nol-9 Polynucleotide 5'-hydroxyl-kinase nol-9, Caenorhabditis elegans

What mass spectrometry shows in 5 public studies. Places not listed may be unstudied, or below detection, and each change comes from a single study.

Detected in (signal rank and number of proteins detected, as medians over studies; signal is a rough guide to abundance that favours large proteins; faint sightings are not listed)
- young adult: #3100 of 5400 (1 study)
- L4 larva: #3800 of 6000 (1 study)

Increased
- whole adult Caenorhabditis elegans worms fed E. coli HT115 | ncl-1 RNAi vs control RNAi at adult day 2 | 2.4x (n=5)
- whole adult Caenorhabditis elegans worms fed E. coli HT115 | ncl-1 RNAi vs control RNAi at adult day 6 | 3x (n=5)
- whole adult Caenorhabditis elegans worms fed E. coli HT115 | ncl-1 RNAi vs control RNAi at adult day 12 | 3.5x (n=5)

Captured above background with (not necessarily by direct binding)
- streptavidin bead pull-downs from gravid adult Caenorhabditis elegans lysate | unmodified C RNA bait vs beads only | quantified only in unmodified C (n=3)
- antiserum co-immunoprecipitations from lysate of mixed-stage Caenorhabditis elegans worms | Sip1 pull-down vs pre-immune serum control, at 20 °C | quantified only in Sip1 20 °C (n=3)